## HexCer 18:0;O2/18:0

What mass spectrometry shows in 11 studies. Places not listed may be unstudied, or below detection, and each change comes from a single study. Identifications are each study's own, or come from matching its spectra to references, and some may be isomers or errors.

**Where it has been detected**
- blood plasma (Homo sapiens) — 2 studies
- basal ganglia (Mus musculus) — 2 studies
- cerebellum (Mus musculus) — 2 studies
- hippocampus (Mus musculus) — 2 studies
- hypothalamus (Mus musculus) — 2 studies
- medulla (Mus musculus) — 2 studies
- midbrain (Mus musculus) — 2 studies
- pons (Mus musculus) — 2 studies
- thalamus (Mus musculus) — 2 studies
- liver (Homo sapiens) — 1 study
- urine (Homo sapiens) — 1 study
- superior frontal white matter (Homo sapiens) — 1 study
- superior parietal white matter (Homo sapiens) — 1 study
- brain (Mus musculus) — 1 study
- RAW264.7 cells (Mus musculus) — 1 study
- cerebral cortex (Mus musculus) — 1 study
- olfactory bulb (Mus musculus) — 1 study
- inguinal adipose tissue (Mus musculus) — 1 study
- liver (Mus musculus) — 1 study
- liver tumor (Mus musculus) — 1 study

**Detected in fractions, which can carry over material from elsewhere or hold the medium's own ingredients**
- SK-MEL-28 cells, extracellular vesicles (Homo sapiens) — 1 study
- RAW264.7 cells, dense microsomes (Mus musculus) — 1 study
- RAW264.7 cells, mitochondria (Mus musculus) — 1 study
- RAW264.7 cells, nucleus (Mus musculus) — 1 study
- RAW264.7 cells, plasma membrane (Mus musculus) — 1 study
- heart, mitochondria (Mus musculus) — 1 study

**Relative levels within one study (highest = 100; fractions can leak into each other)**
- Mus musculus: medulla 100, pons 97, thalamus 47, cerebellum 45, down to olfactory bulb 16

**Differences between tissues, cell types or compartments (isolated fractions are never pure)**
- brain regions of 92-week-old wild-type C57BL/6N mice | cerebellum vs cerebral cortex | 1.9x higher (n=16)